**Pseudomonas aeruginosa PA0448, Probable transcriptional regulator [Q9I670]**

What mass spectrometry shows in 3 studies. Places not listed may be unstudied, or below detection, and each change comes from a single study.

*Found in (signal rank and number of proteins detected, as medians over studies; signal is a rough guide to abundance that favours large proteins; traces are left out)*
  cultured cells; rank 2700 of 4000 (2 studies, 2600 to 2900)

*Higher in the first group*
  oxaborole-resistant mutant 5 vs wild type [Pseudomonas aeruginosa cultured in LB medium to early stationary phase]: 1.9× (n=4)
  oxaborole-resistant mutant 11 vs wild type [Pseudomonas aeruginosa cultured in LB medium to early stationary phase]: 1.6× (n=4)